# Rattus norvegicus Inpp5k Inositol polyphosphate-5-phosphatase K [A0A0G2K2Z2]

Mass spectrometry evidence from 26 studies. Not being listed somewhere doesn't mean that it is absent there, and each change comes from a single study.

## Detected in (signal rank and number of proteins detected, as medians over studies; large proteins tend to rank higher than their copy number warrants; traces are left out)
• NR8383 cells [rank 2100 of 6000 (1 study)]
• kidney [rank 3000 of 7600 (2 studies, 2100 to 3800)]
• glomerulus [rank 2700 of 6200 (1 study)]
• medial prefrontal cortex [rank 2400 of 4500 (1 study)]
• cerebellar white matter [rank 2600 of 4900 (1 study)]
• cerebellum molecular layer [rank 2900 of 5100 (1 study)]
• spinal cord [rank 3300 of 6700 (2 studies, 2600 to 3900)]
• kidney tubules [rank 3100 of 5900 (1 study)]
• R28 cells [rank 2600 of 4200 (1 study)]
• bone marrow mesenchymal stromal cells [rank 3500 of 7300 (1 study)]
• testis [rank 2800 of 4400 (2 studies, 2200 to 3400)]
• frontal cortex [rank 3200 of 5800 (2 studies, 3100 to 3300)]
• left atrium [rank 3200 of 5600 (1 study)]
• hippocampus [rank 3600 of 6800 (4 studies, 2600 to 4100)]
• spermatids [rank 3000 of 4200 (1 study)]
• heart [rank 3500 of 5500 (2 studies, 2900 to 4000)]
• right atrium [rank 3700 of 5700 (1 study)]
• INS-1E cells [rank 5300 of 10000 (1 study)]
• neurointermediate lobe of pituitary [rank 4500 of 7300 (2 studies, 4400 to 4700)]

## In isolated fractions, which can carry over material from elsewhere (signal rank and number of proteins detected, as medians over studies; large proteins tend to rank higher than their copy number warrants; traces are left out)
• brain, synaptic vesicles [rank 730 of 3200 (1 study)]